**MYC and Cyclin T1 modified mRNA versus mock transfection in human stem cell-derived cardiomyocytes at 48 hours**

Human pluripotent stem cell-derived cardiomyocytes were transfected with a modified mRNA encoding MYC and Cyclin T1, or taken through the same transfection without mRNA, and harvested 48 hours later. MYC is a transcription factor that drives ribosome biogenesis, nucleotide and amino acid synthesis and proliferation. Cyclin T1 activates CDK9 within P-TEFb to promote transcription elongation.

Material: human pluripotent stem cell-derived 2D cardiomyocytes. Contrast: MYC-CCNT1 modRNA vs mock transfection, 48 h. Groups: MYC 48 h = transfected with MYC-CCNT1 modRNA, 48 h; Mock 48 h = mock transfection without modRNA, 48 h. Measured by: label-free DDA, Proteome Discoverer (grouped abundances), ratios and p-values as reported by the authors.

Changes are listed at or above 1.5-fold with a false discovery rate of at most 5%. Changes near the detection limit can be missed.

Of 3182 proteins compared, 16 were higher and 5 lower in “MYC 48 h” than in “Mock 48 h”.

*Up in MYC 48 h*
• MYBBP1A, Myb-binding protein 1A [3.3x]
• ISG15, Ubiquitin-like protein ISG15 [2.7x]
• IPO4, Importin-4 [2.6x]
• RRP12, RRP12-like protein [2.2x]
• SRM, Spermidine synthase [2x]
• FKBP4, Peptidyl-prolyl cis-trans isomerase FKBP4 [1.9x]
• QDPR, Dihydropteridine reductase [1.7x]
• MYH6, Myosin-6 [1.6x]
• NCL, Nucleolin [1.6x]
• XPO5, Exportin-5 [1.6x]
• NPM1, Nucleophosmin [1.6x]
• PSAT1, Phosphoserine aminotransferase [1.6x]
• TTC19, Tetratricopeptide repeat protein 19, mitochondrial [1.5x]
• PFAS, Phosphoribosylformylglycinamidine synthase [1.5x]
• RBM14, RNA-binding protein 14 [1.5x]
• BCCIP, BRCA2 and CDKN1A-interacting protein [1.5x]

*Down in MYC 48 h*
• FZD2, Frizzled-2 [2.6x]
• FLNB, Filamin-B [1.8x]
• TAGLN2, Transgelin-2 [1.7x]
• CASQ2, Calsequestrin-2 [1.6x]
• TNNI3, Troponin I, cardiac muscle [1.6x]

The raised proteins read like a classic MYC program. They include the nucleolar and ribosome-biogenesis factors MYBBP1A, nucleolin, nucleophosmin and RRP12, the polyamine enzyme spermidine synthase, the purine synthesis enzyme PFAS and the serine synthesis enzyme PSAT1. ISG15 is also higher, which may reflect an innate response to the delivered RNA, because the control received no mRNA at all. Cardiac troponin I and the calcium-handling protein calsequestrin-2 are lower, while the myosins MYH6 and MYH4 are higher.